Proteins in conditioned medium of the human NSCLC cell line H1975 (rows 1–297 of 1191)

Medium conditioned by the non-small cell lung cancer line H1975 was collected to catalogue released proteins. H1975 was among the lines least sensitive to cisplatin (IC50 about 11.7 µM), a platinum drug that damages DNA.

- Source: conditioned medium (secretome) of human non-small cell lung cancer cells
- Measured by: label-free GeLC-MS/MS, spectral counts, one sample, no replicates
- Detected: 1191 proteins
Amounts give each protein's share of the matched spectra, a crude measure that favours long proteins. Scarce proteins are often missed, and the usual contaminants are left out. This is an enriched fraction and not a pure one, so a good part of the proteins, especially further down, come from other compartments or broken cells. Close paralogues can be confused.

Rank,Gene,Accession,Protein,Amount (%),Usual location
1,C3,P01024,Complement C3,2.4,secreted and cell surface
2,FLNA,P21333,Filamin-A,1.4,cytoplasm and cell cortex
3,FLNB,O75369,Filamin-B,1.2,cytoplasm and cell cortex
4,VIM,P08670,Vimentin,1.1,cytoplasm and cytoskeleton
5,SPTAN1,Q13813,"Spectrin alpha chain, non-erythrocytic 1",0.97,cytoplasm and cytoskeleton
6,SPTBN1,Q01082,"Spectrin beta chain, non-erythrocytic 1",0.86,cytoplasm and cytoskeleton
7,LMNA,P02545,Prelamin-A/C,0.83,nucleus and nucleoplasm
8,ACTG1,P63261,"Actin, cytoplasmic 2",0.81,cytoplasm and cytoskeleton
9,HSPA8,P11142,Heat shock cognate 71 kDa protein,0.79,cytoplasm and melanosome
10,EEF2,P13639,Elongation factor 2,0.75,cytoplasm and nucleus
11,AHNAK,Q09666,Neuroblast differentiation-associated protein AHNAK,0.67,nucleus
12,HSP90AA1,P07900,Heat shock protein HSP 90-alpha,0.67,nucleus and cytoplasm
13,ENO1,P06733,Alpha-enolase,0.65,cytoplasm and cell membrane
14,FN1,P02751,Fibronectin,0.61,secreted and extracellular space
15,PLEC,Q15149,Plectin,0.59,cytoplasm and cytoskeleton
16,TUBB4B,P68371,Tubulin beta-4B chain,0.58,cytoplasm and cytoskeleton
17,HNRNPA2B1,P22626,Heterogeneous nuclear ribonucleoproteins A2/B1,0.56,nucleus and nucleoplasm
18,TGFBI,Q15582,Transforming growth factor-beta-induced protein ig-h3,0.56,secreted and extracellular space
19,PKM,P14618,Pyruvate kinase PKM,0.53,cytoplasm and nucleus
20,TUBA1B,P68363,Tubulin alpha-1B chain,0.52,cytoplasm and cytoskeleton
21,ACTN1,P12814,Alpha-actinin-1,0.49,cytoplasm and cytoskeleton
22,DYNC1H1,Q14204,Cytoplasmic dynein 1 heavy chain 1,0.43,cytoplasm and cytoskeleton
23,MSN,P26038,Moesin,0.43,cell membrane and cytoplasm
24,LGALS3BP,Q08380,Galectin-3-binding protein,0.41,secreted and extracellular space
25,COL12A1,Q99715,Collagen alpha-1(XII) chain,0.4,secreted and extracellular space
26,LDHA,P00338,L-lactate dehydrogenase A chain,0.4,cytoplasm
27,EEF1A1,P68104,Elongation factor 1-alpha 1,0.39,cytoplasm and nucleus
28,HNRNPA1,P09651,Heterogeneous nuclear ribonucleoprotein A1,0.38,nucleus and cytoplasm
29,TPM3,P06753,Tropomyosin alpha-3 chain,0.37,cytoplasm and cytoskeleton
30,GAPDH,P04406,Glyceraldehyde-3-phosphate dehydrogenase,0.37,cytoplasm and cytosol
31,YWHAE,P62258,14-3-3 protein epsilon,0.37,nucleus and cytoplasm
32,TKT,P29401,Transketolase,0.37,
33,ALDOA,P04075,Fructose-bisphosphate aldolase A,0.37,cytoplasm and myofibril
34,CTSD,P07339,Cathepsin D,0.37,lysosome and melanosome
35,VCL,P18206,Vinculin,0.37,cell membrane and cell junction
36,CLTC,Q00610,Clathrin heavy chain 1,0.37,cytoplasmic vesicle membrane and membrane
37,HSP90AB1,P08238,Heat shock protein HSP 90-beta,0.37,cytoplasm and melanosome
38,NCL,P19338,Nucleolin,0.35,nucleus and nucleolus
39,PA2G4,Q9UQ80,Proliferation-associated protein 2G4,0.35,cytoplasm and nucleus
40,HSPA1B,P0DMV9,Heat shock 70 kDa protein 1B,0.35,cytoplasm and cytoskeleton
41,EEF1G,P26641,Elongation factor 1-gamma,0.34,
42,RPS27A,P62979,Ubiquitin-ribosomal protein eS31 fusion protein,0.33,cytoplasm and nucleus
43,APP,P05067,Amyloid-beta precursor protein,0.31,cell membrane and membrane
44,CLSTN1,O94985,Calsyntenin-1,0.31,postsynaptic cell membrane and endoplasmic reticulum
45,PGK1,P00558,Phosphoglycerate kinase 1,0.31,cytoplasm and cytosol
46,HSPG2,P98160,Basement membrane-specific heparan sulfate proteoglycan core protein,0.31,secreted and extracellular space
47,PSAP,P07602,Prosaposin,0.31,lysosome and secreted
48,FSCN1,Q16658,Fascin,0.3,cytoplasm and cytosol
49,PLS3,P13797,Plastin-3,0.3,cytoplasm
50,FASN,P49327,Fatty acid synthase,0.3,cytoplasm and melanosome
51,PPIA,P62937,Peptidyl-prolyl cis-trans isomerase A,0.29,cytoplasm and secreted
52,DDB1,Q16531,DNA damage-binding protein 1,0.29,cytoplasm and nucleus
53,HNRNPK,P61978,Heterogeneous nuclear ribonucleoprotein K,0.29,cytoplasm and nucleus
54,HSPA4,P34932,Heat shock 70 kDa protein 4,0.28,cytoplasm
55,KRT8,P05787,"Keratin, type II cytoskeletal 8",0.28,cytoplasm and nucleus
56,ACTN4,O43707,Alpha-actinin-4,0.27,nucleus and cytoplasm
57,TLN1,Q9Y490,Talin-1,0.27,cell projection and ruffle membrane
58,PABPC1,P11940,Polyadenylate-binding protein 1,0.26,cytoplasm and stress granule
59,C4A,P0C0L4,Complement C4-A,0.26,secreted and synapse
60,HUWE1,Q7Z6Z7,E3 ubiquitin-protein ligase HUWE1,0.26,cytoplasm and nucleus
61,QSOX1,O00391,Sulfhydryl oxidase 1,0.26,Golgi and secreted
62,NPM1,P06748,Nucleophosmin,0.26,nucleus and nucleolus
63,NUCB1,Q02818,Nucleobindin-1,0.25,Golgi and cytoplasm
64,EIF4A1,P60842,Eukaryotic initiation factor 4A-I,0.25,cytoplasm and perinuclear region
65,CD109,Q6YHK3,CD109 antigen,0.25,cell membrane
66,GPC1,P35052,Glypican-1,0.25,cell membrane and endosome
67,IQGAP1,P46940,Ras GTPase-activating-like protein IQGAP1,0.25,cell membrane and nucleus
68,IGFBP2,P18065,Insulin-like growth factor-binding protein 2,0.24,secreted
69,CAD,P27708,Multifunctional protein CAD,0.24,cytoplasm and nucleus
70,GDI2,P50395,Rab GDP dissociation inhibitor beta,0.24,cytoplasm and membrane
71,PGAM1,P18669,Phosphoglycerate mutase 1,0.23,
72,PLTP,P55058,Phospholipid transfer protein,0.23,secreted and nucleus
73,HSPA5,P11021,Endoplasmic reticulum chaperone BiP,0.23,endoplasmic reticulum and melanosome
74,UBA1,P22314,Ubiquitin-like modifier-activating enzyme 1,0.22,cytoplasm and mitochondrion
75,PYGB,P11216,"Glycogen phosphorylase, brain form",0.22,
76,APLP2,Q06481,Amyloid beta precursor like protein 2,0.22,cell membrane and nucleus
77,NAMPT,P43490,Nicotinamide phosphoribosyltransferase,0.21,nucleus and cytoplasm
78,CLU,P10909,Clusterin,0.21,secreted and cytoplasm
79,MAP4,P27816,Microtubule-associated protein 4,0.21,cytoplasm and cytoskeleton
80,PLAU,P00749,Urokinase-type plasminogen activator,0.21,secreted
81,LDHB,P07195,L-lactate dehydrogenase B chain,0.21,cytoplasm and mitochondrion
82,ANPEP,P15144,Aminopeptidase N,0.21,cell membrane
83,EIF5A,P63241,Eukaryotic translation initiation factor 5A-1,0.2,cytoplasm and nucleus
84,EFEMP1,Q12805,EGF-containing fibulin-like extracellular matrix protein 1,0.2,secreted and extracellular space
85,IPO5,O00410,Importin-5,0.2,cytoplasm and nucleus
86,ACLY,P53396,ATP-citrate synthase,0.2,cytoplasm and cytosol
87,VGF,O15240,Neurosecretory protein VGF,0.2,secreted and cytoplasmic vesicle
88,CILP2,Q8IUL8,Cartilage intermediate layer protein 2,0.2,secreted and extracellular space
89,ILF3,Q12906,Interleukin enhancer-binding factor 3,0.2,nucleus and nucleolus
90,VCP,P55072,Transitional endoplasmic reticulum ATPase,0.2,cytoplasm and cytosol
91,XRCC6,P12956,X-ray repair cross-complementing protein 6,0.2,nucleus and chromosome
92,HSPB1,P04792,Heat shock protein beta-1,0.2,cytoplasm and nucleus
93,CCT8,P50990,T-complex protein 1 subunit theta,0.19,cytoplasm and cytoskeleton
94,KARS1,Q15046,Lysine--tRNA ligase,0.19,cytoplasm and cytosol
95,PYGL,P06737,"Glycogen phosphorylase, liver form",0.19,cytoplasm and cytosol
96,EZR,P15311,Ezrin,0.19,apical cell membrane and cell projection
97,NES,P48681,Nestin,0.19,
98,XRCC5,P13010,X-ray repair cross-complementing protein 5,0.19,nucleus and nucleolus
99,YWHAZ,P63104,14-3-3 protein zeta/delta,0.19,cytoplasm and melanosome
100,CAND1,Q86VP6,Cullin-associated NEDD8-dissociated protein 1,0.19,cytoplasm and nucleus
101,PFN1,P07737,Profilin-1,0.18,cytoplasm and cytoskeleton
102,MYH9,P35579,Myosin-9,0.18,cytoplasm and cytoskeleton
103,TNC,P24821,Tenascin,0.18,secreted and extracellular space
104,NME2,P22392,Nucleoside diphosphate kinase B,0.18,cytoplasm and cell projection
105,PPIB,P23284,Peptidyl-prolyl cis-trans isomerase B,0.18,virion and endoplasmic reticulum
106,THBS1,P07996,Thrombospondin-1,0.18,secreted and cell surface
107,PNP,P00491,Purine nucleoside phosphorylase,0.18,cytoplasm
108,GOLM1,Q8NBJ4,Golgi membrane protein 1,0.18,Golgi
109,CDC37,Q16543,Hsp90 co-chaperone Cdc37,0.18,cytoplasm
110,SFN,P31947,14-3-3 protein sigma,0.18,cytoplasm and nucleus
111,CFL1,P23528,Cofilin-1,0.17,nucleus and cytoplasm
112,TAGLN2,P37802,Transgelin-2,0.17,
113,FKBP4,Q02790,Peptidyl-prolyl cis-trans isomerase FKBP4,0.17,cytoplasm and cytosol
114,TRIM28,Q13263,Transcription intermediary factor 1-beta,0.17,nucleus
115,CPE,P16870,Carboxypeptidase E,0.17,cytoplasmic vesicle and secretory vesicle
116,GRN,P28799,Progranulin,0.17,secreted and lysosome
117,CCT3,P49368,T-complex protein 1 subunit gamma,0.17,cytoplasm
118,DNMT1,P26358,DNA (cytosine-5)-methyltransferase 1,0.17,nucleus
119,LGMN,Q99538,Legumain,0.17,lysosome
120,LOXL2,Q9Y4K0,Lysyl oxidase homolog 2,0.17,secreted and extracellular space
121,EPRS1,P07814,Bifunctional glutamate/proline--tRNA ligase,0.17,cytoplasm and cytosol
122,RBMX,P38159,"RNA-binding motif protein, X chromosome",0.17,nucleus
123,PLOD1,Q02809,"Procollagen-lysine,2-oxoglutarate 5-dioxygenase 1",0.17,rough endoplasmic reticulum membrane
124,HEXB,P07686,Beta-hexosaminidase subunit beta,0.16,lysosome and cytoplasmic vesicle
125,AHCY,P23526,Adenosylhomocysteinase,0.16,cytoplasm and melanosome
126,PSMA1,P25786,Proteasome subunit alpha type-1,0.16,cytoplasm and nucleus
127,SPARC,P09486,SPARC,0.16,secreted and extracellular space
128,TPI1,P60174,Triosephosphate isomerase,0.16,cytoplasm
129,STIP1,P31948,Stress-induced-phosphoprotein 1,0.16,cytoplasm and nucleus
130,PFAS,O15067,Phosphoribosylformylglycinamidine synthase,0.16,cytoplasm
131,SERBP1,Q8NC51,SERPINE1 mRNA-binding protein 1,0.16,cytoplasm and nucleus
132,CTSC,P53634,Dipeptidyl peptidase 1,0.16,lysosome
133,YWHAG,P61981,14-3-3 protein gamma,0.16,cytoplasm and cytosol
134,EIF3B,P55884,Eukaryotic translation initiation factor 3 subunit B,0.15,cytoplasm and stress granule
135,DAG1,Q14118,Dystroglycan 1,0.15,secreted and extracellular space
136,CLIC1,O00299,Chloride intracellular channel protein 1,0.15,nucleus and cytoplasm
137,CST3,P01034,Cystatin-C,0.15,secreted
138,LDLR,P01130,Low-density lipoprotein receptor,0.15,cell membrane and membrane
139,PRDX1,Q06830,Peroxiredoxin-1,0.15,cytoplasm and melanosome
140,AKR1B1,P15121,Aldo-keto reductase family 1 member B1,0.15,cytoplasm
141,CCT5,P48643,T-complex protein 1 subunit epsilon,0.15,cytoplasm and cytoskeleton
142,APEX1,P27695,DNA repair nuclease/redox regulator APEX1,0.15,nucleus and nucleolus
143,TIMP1,P01033,Metalloproteinase inhibitor 1,0.15,secreted
144,FTH1,P02794,Ferritin heavy chain,0.15,cytoplasm and lysosome
145,TXNRD1,Q16881,"Thioredoxin reductase 1, cytoplasmic",0.14,cytoplasm and nucleus
146,PDIA3,P30101,Protein disulfide-isomerase A3,0.14,endoplasmic reticulum and melanosome
147,CSPG4,Q6UVK1,Chondroitin sulfate proteoglycan 4,0.14,cell membrane and apical cell membrane
148,WARS1,P23381,"Tryptophan--tRNA ligase, cytoplasmic",0.14,cytoplasm
149,SERPINH1,P50454,Serpin H1,0.14,endoplasmic reticulum
150,P4HB,P07237,Protein disulfide-isomerase,0.14,endoplasmic reticulum and melanosome
151,PRDX6,P30041,Peroxiredoxin-6,0.14,cytoplasm and lysosome
152,ARCN1,P48444,Coatomer subunit delta,0.14,cytoplasm and Golgi
153,CFB,P00751,Complement factor B,0.14,secreted and cell surface
154,CNDP2,Q96KP4,Cytosolic non-specific dipeptidase,0.14,cytoplasm
155,HDGF,P51858,Hepatoma-derived growth factor,0.14,nucleus and cytoplasm
156,SSB,P05455,Lupus La protein,0.14,nucleus
157,AGRN,O00468,Agrin,0.14,secreted and extracellular space
158,CTSA,P10619,Lysosomal protective protein,0.14,lysosome
159,RPSA,P08865,Small ribosomal subunit protein uS2,0.14,cell membrane and cytoplasm
160,VCAN,P13611,Versican core protein,0.14,secreted and extracellular space
161,TARS1,P26639,"Threonine--tRNA ligase 1, cytoplasmic",0.13,cytoplasm
162,PSMA6,P60900,Proteasome subunit alpha type-6,0.13,cytoplasm and nucleus
163,TPM4,P67936,Tropomyosin alpha-4 chain,0.13,cytoplasm and cytoskeleton
164,HNRNPH1,P31943,Heterogeneous nuclear ribonucleoprotein H,0.13,nucleus and nucleoplasm
165,RPS3,P23396,Small ribosomal subunit protein uS3,0.13,cytoplasm and nucleus
166,IGF2R,P11717,Cation-independent mannose-6-phosphate receptor,0.13,Golgi and endosome membrane
167,GSTP1,P09211,Glutathione S-transferase P,0.13,cytoplasm and mitochondrion
168,ATRN,O75882,Attractin,0.13,cell membrane and secreted
169,NUDT5,Q9UKK9,ADP-sugar pyrophosphatase,0.13,nucleus
170,NUCB2,P80303,Nucleobindin-2,0.13,Golgi and membrane
171,PCNA,P12004,Proliferating cell nuclear antigen,0.13,nucleus
172,DDX39B,Q13838,Spliceosome RNA helicase DDX39B,0.13,nucleus and cytoplasm
173,FKBP3,Q00688,Peptidyl-prolyl cis-trans isomerase FKBP3,0.13,nucleus
174,MCM6,Q14566,DNA replication licensing factor MCM6,0.13,nucleus and chromosome
175,HK1,P19367,Hexokinase-1,0.13,mitochondrion and cytoplasm
176,CCT6A,P40227,T-complex protein 1 subunit zeta,0.13,cytoplasm
177,CTSB,P07858,Cathepsin B,0.13,lysosome and melanosome
178,HNRNPD,Q14103,Heterogeneous nuclear ribonucleoprotein D0,0.13,nucleus and cytoplasm
179,GBA1,P04062,Lysosomal acid glucosylceramidase,0.13,lysosome
180,CD44,P16070,CD44 antigen,0.12,cell membrane and cell projection
181,SF3B3,Q15393,Splicing factor 3B subunit 3,0.12,nucleus
182,KRT19,P08727,"Keratin, type I cytoskeletal 19",0.12,
183,CORO1C,Q9ULV4,Coronin-1C,0.12,cell membrane and cell projection
184,PAICS,P22234,Bifunctional phosphoribosylaminoimidazole carboxylase/phosphoribosylaminoimidazole succinocarboxamide synthetase,0.12,
185,PPA1,Q15181,Inorganic pyrophosphatase,0.12,cytoplasm
186,ANXA2,P07355,Annexin A2,0.12,secreted and extracellular space
187,ATIC,P31939,Bifunctional purine biosynthesis protein ATIC,0.12,cytoplasm and cytosol
188,PDIA4,P13667,Protein disulfide-isomerase A4,0.12,endoplasmic reticulum and melanosome
189,HNRNPC,P07910,Heterogeneous nuclear ribonucleoproteins C1/C2,0.12,nucleus
190,PSME3,P61289,Proteasome activator complex subunit 3,0.12,nucleus and cytoplasm
191,THBS3,P49746,Thrombospondin-3,0.12,
192,LTA4H,P09960,Leukotriene A-4 hydrolase,0.12,cytoplasm
193,CTTN,Q14247,Src substrate cortactin,0.12,cytoplasm and cytoskeleton
194,KPNB1,Q14974,Importin subunit beta-1,0.12,cytoplasm and nucleus
195,KHSRP,Q92945,Far upstream element-binding protein 2,0.12,nucleus and cytoplasm
196,COL1A1,P02452,Collagen alpha-1(I) chain,0.12,secreted and extracellular space
197,FABP5,Q01469,Fatty acid-binding protein 5,0.12,cytoplasm and nucleus
198,GPI,P06744,Glucose-6-phosphate isomerase,0.12,cytoplasm and secreted
199,PRCP,P42785,Lysosomal Pro-X carboxypeptidase,0.12,lysosome
200,FKBP5,Q13451,Peptidyl-prolyl cis-trans isomerase FKBP5,0.12,cytoplasm and nucleus
201,PRMT1,Q99873,Protein arginine N-methyltransferase 1,0.12,nucleus and nucleoplasm
202,CSE1L,P55060,Exportin-2,0.12,cytoplasm and nucleus
203,CALR,P27797,Calreticulin,0.12,endoplasmic reticulum and cytoplasm
204,PPP2R1A,P30153,Serine/threonine-protein phosphatase 2A 65 kDa regulatory subunit A alpha isoform,0.12,cytoplasm and nucleus
205,TFRC,P02786,Transferrin receptor protein 1,0.12,cell membrane and melanosome
206,IPO7,O95373,Importin-7,0.12,cytoplasm and nucleus
207,CCT2,P78371,T-complex protein 1 subunit beta,0.11,cytoplasm
208,CLUH,O75153,Clustered mitochondria protein homolog,0.11,cytoplasm and cytoplasmic granule
209,EIF3A,Q14152,Eukaryotic translation initiation factor 3 subunit A,0.11,cytoplasm
210,PSMD2,Q13200,26S proteasome non-ATPase regulatory subunit 2,0.11,
211,ANXA1,P04083,Annexin A1,0.11,nucleus and cytoplasm
212,CAP1,Q01518,Adenylyl cyclase-associated protein 1,0.11,cell membrane
213,PTBP1,P26599,Polypyrimidine tract-binding protein 1,0.11,nucleus
214,HMGB1,P09429,High mobility group protein B1,0.11,nucleus and chromosome
215,PSAT1,Q9Y617,Phosphoserine aminotransferase,0.11,
216,RPL10A,P62906,Large ribosomal subunit protein uL1,0.11,cytoplasm
217,TCP1,P17987,T-complex protein 1 subunit alpha,0.11,cytoplasm and cytosol
218,DPP3,Q9NY33,Dipeptidyl peptidase 3,0.11,cytoplasm and cytosol
219,RACK1,P63244,Small ribosomal subunit protein RACK1,0.11,cell membrane and cytoplasm
220,HARS1,P12081,"Histidine--tRNA ligase, cytoplasmic",0.11,cytoplasm
221,RUVBL2,Q9Y230,RuvB-like 2,0.11,nucleus and nucleoplasm
222,LASP1,Q14847,LIM and SH3 domain protein 1,0.11,cytoplasm and cell cortex
223,THOP1,P52888,Thimet oligopeptidase,0.11,cytoplasm
224,MET,P08581,Hepatocyte growth factor receptor,0.11,membrane and secreted
225,CTSZ,Q9UBR2,Cathepsin Z,0.11,lysosome
226,HNRNPAB,Q99729,Heterogeneous nuclear ribonucleoprotein A/B,0.11,nucleus and cytoplasm
227,EIF2S1,P05198,Eukaryotic translation initiation factor 2 subunit 1,0.11,cytoplasm and stress granule
228,EEF1D,P29692,Elongation factor 1-delta,0.11,nucleus
229,COPA,P53621,Coatomer subunit alpha,0.11,cytoplasm and Golgi
230,YWHAH,Q04917,14-3-3 protein eta,0.11,
231,ILF2,Q12905,Interleukin enhancer-binding factor 2,0.1,nucleus and nucleolus
232,HMGB2,P26583,High mobility group protein B2,0.1,nucleus and chromosome
233,GGH,Q92820,Gamma-glutamyl hydrolase,0.1,secreted and extracellular space
234,LGALS1,P09382,Galectin-1,0.1,secreted and extracellular space
235,SET,Q01105,Protein SET,0.1,cytoplasm and cytosol
236,CALM1,P62158,,0.1,
237,PRKCSH,P14314,Glucosidase 2 subunit beta,0.1,endoplasmic reticulum
238,ARPC2,O15144,Actin-related protein 2/3 complex subunit 2,0.1,cytoplasm and cytoskeleton
239,PSMD6,Q15008,26S proteasome non-ATPase regulatory subunit 6,0.1,
240,HTRA1,Q92743,Serine protease HTRA1,0.1,cell membrane and secreted
241,RPLP0,P05388,Large ribosomal subunit protein uL10,0.1,nucleus and cytoplasm
242,EIF3G,O75821,Eukaryotic translation initiation factor 3 subunit G,0.1,cytoplasm and nucleus
243,UPF1,Q92900,Regulator of nonsense transcripts 1,0.1,cytoplasm and p-body
244,HSPH1,Q92598,Heat shock protein 105 kDa,0.1,cytoplasm
245,MAN2A1,Q16706,Alpha-mannosidase 2,0.1,Golgi
246,GLG1,Q92896,Golgi apparatus protein 1,0.1,Golgi and cytoplasm
247,DPYSL2,Q16555,Dihydropyrimidinase-related protein 2,0.1,cytoplasm and cytosol
248,NUDC,Q9Y266,Nuclear migration protein nudC,0.1,cytoplasm and cytoskeleton
249,COL6A1,P12109,Collagen alpha-1(VI) chain,0.099,secreted and extracellular space
250,SLK,Q9H2G2,STE20-like serine/threonine-protein kinase,0.099,cytoplasm
251,CACYBP,Q9HB71,Calcyclin-binding protein,0.099,nucleus and cytoplasm
252,EIF4G1,Q04637,Eukaryotic translation initiation factor 4 gamma 1,0.099,cytoplasm and nucleus
253,PARK7,Q99497,Parkinson disease protein 7,0.099,cell membrane and cytoplasm
254,IARS1,P41252,"Isoleucine--tRNA ligase, cytoplasmic",0.099,cytoplasm and cytosol
255,YWHAQ,P27348,14-3-3 protein theta,0.099,cytoplasm
256,PROS1,P07225,Vitamin K-dependent protein S,0.099,secreted
257,GSTO1,P78417,Glutathione S-transferase omega-1,0.099,cytoplasm and cytosol
258,EEA1,Q15075,Early endosome antigen 1,0.099,cytoplasm and early endosome membrane
259,TPP1,O14773,Tripeptidyl-peptidase 1,0.099,lysosome and melanosome
260,IGFBP4,P22692,Insulin-like growth factor-binding protein 4,0.099,secreted
261,MAN2B1,O00754,Lysosomal alpha-mannosidase,0.094,lysosome
262,CCDC124,Q96CT7,Coiled-coil domain-containing protein 124,0.094,cytoplasm and cytoskeleton
263,NONO,Q15233,Non-POU domain-containing octamer-binding protein,0.094,nucleus and nucleolus
264,RAN,P62826,GTP-binding nuclear protein Ran,0.094,nucleus and cytoplasm
265,TALDO1,P37837,Transaldolase,0.094,nucleus and cytoplasm
266,EIF4H,Q15056,Eukaryotic translation initiation factor 4H,0.094,cytoplasm and perinuclear region
267,G6PD,P11413,Glucose-6-phosphate 1-dehydrogenase,0.094,cytoplasm and cytosol
268,CAB39,Q9Y376,Calcium-binding protein 39,0.094,cytoplasm
269,EIF4B,P23588,Eukaryotic translation initiation factor 4B,0.094,
270,NPEPPS,P55786,Puromycin-sensitive aminopeptidase,0.094,cytoplasm and cytosol
271,SMC3,Q9UQE7,Structural maintenance of chromosomes protein 3,0.094,nucleus and chromosome
272,LAMC1,P11047,Laminin subunit gamma-1,0.094,secreted and extracellular space
273,ACTR3,P61158,Actin-related protein 3,0.094,cytoplasm and cytoskeleton
274,G3BP1,Q13283,Ras GTPase-activating protein-binding protein 1,0.094,cytoplasm and cytosol
275,PLAT,P00750,Tissue-type plasminogen activator,0.094,secreted and extracellular space
276,STC2,O76061,Stanniocalcin-2,0.094,secreted
277,LTBP1,Q14766,Latent-transforming growth factor beta-binding protein 1,0.094,secreted and extracellular space
278,EIF2S3,P41091,Eukaryotic translation initiation factor 2 subunit 3,0.094,cytoplasm and cytosol
279,SYNCRIP,O60506,Heterogeneous nuclear ribonucleoprotein Q,0.094,cytoplasm and microsome
280,NPC2,P61916,NPC intracellular cholesterol transporter 2,0.094,secreted and endoplasmic reticulum
281,MMP1,P03956,Interstitial collagenase,0.089,secreted and extracellular space
282,HNRNPF,P52597,Heterogeneous nuclear ribonucleoprotein F,0.089,nucleus and nucleoplasm
283,PSMA7,O14818,Proteasome subunit alpha type-7,0.089,cytoplasm and nucleus
284,TXNDC5,Q8NBS9,Thioredoxin domain-containing protein 5,0.089,endoplasmic reticulum
285,RDX,P35241,Radixin,0.089,cell membrane and cytoplasm
286,STRAP,Q9Y3F4,Serine-threonine kinase receptor-associated protein,0.089,cytoplasm and nucleus
287,HSP90B1,P14625,Endoplasmin,0.089,endoplasmic reticulum and sarcoplasmic reticulum lumen
288,SND1,Q7KZF4,Staphylococcal nuclease domain-containing protein 1,0.089,cytoplasm and nucleus
289,ANP32B,Q92688,Acidic leucine-rich nuclear phosphoprotein 32 family member B,0.089,nucleus and cytoplasm
290,PSMB1,P20618,Proteasome subunit beta type-1,0.089,cytoplasm and nucleus
291,PSMA3,P25788,Proteasome subunit alpha type-3,0.089,cytoplasm and nucleus
292,PROCR,Q9UNN8,Endothelial protein C receptor,0.089,membrane
293,GSN,P06396,Gelsolin,0.089,cytoplasm and cytoskeleton
294,PPP1CA,P62136,Serine/threonine-protein phosphatase PP1-alpha catalytic subunit,0.089,cytoplasm and nucleus
295,GOT1,P17174,"Aspartate aminotransferase, cytoplasmic",0.089,cytoplasm
296,WDR1,O75083,WD repeat-containing protein 1,0.089,cytoplasm and cytoskeleton
297,SDF4,Q9BRK5,45 kDa calcium-binding protein,0.089,Golgi and cytoplasm

Complement C3 is the most abundant protein, ahead of filamins, vimentin and spectrins. Secreted proteins such as TGFBI, galectin-3-binding protein, collagen XII, prosaposin and cathepsin D are also near the top. Many glycolytic enzymes and translation factors are intracellular proteins released into the medium.